## Ribonucleoside-diphosphate reductase (5573651) in Aedes aegypti

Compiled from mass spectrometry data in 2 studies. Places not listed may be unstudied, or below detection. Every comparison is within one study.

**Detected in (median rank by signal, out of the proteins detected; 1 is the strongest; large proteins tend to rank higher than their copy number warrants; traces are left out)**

* embryo (Aedes aegypti with Wolbachia pipientis) [rank 63 of 1000 (1 study)]
* testis (Aedes aegypti with Wolbachia pipientis) [rank 180 of 2400 (1 study)]
* Aag-2 cells [rank 300 of 1400 (1 study)]
* Aag-2 cells (Aedes aegypti with Chikungunya virus) [rank 290 of 1300 (1 study)]